**CA2 Carbonic anhydrase in Macaca fascicularis**

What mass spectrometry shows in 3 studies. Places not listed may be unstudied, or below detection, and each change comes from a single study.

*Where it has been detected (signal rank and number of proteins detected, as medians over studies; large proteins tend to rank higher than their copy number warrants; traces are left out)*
- spinal cord — rank 250 of 5200 (1 study)
- cerebral cortex — rank 640 of 5300 (1 study)
- liver — rank 2300 of 4300 (1 study)

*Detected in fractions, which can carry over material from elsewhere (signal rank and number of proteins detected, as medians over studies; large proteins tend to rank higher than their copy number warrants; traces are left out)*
- cerebral cortex, synaptosomes — rank 690 of 7900 (1 study)